## Histidine biosynthesis bifunctional protein HisIE (hisI) in Bacteroides thetaiotaomicron

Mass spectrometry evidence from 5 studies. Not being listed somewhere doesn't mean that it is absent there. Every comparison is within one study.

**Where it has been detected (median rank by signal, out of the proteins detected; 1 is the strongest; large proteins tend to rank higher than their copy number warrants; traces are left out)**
cultured cells (Bacteroides thetaiotaomicron with Agathobacter rectalis); #280 of 2000 (1 study)
cultured cells; #370 of 1900 (4 studies, 270 to 700)

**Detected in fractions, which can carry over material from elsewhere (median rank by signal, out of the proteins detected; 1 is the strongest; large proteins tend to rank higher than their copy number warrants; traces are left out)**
cultured cells, membranes; #550 of 3200 (1 study)

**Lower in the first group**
whole cells of Bacteroides thetaiotaomicron VPI-5482; rokA deletion in ppGpp0 background vs ppGpp0 alone: 1.7-fold (n=6)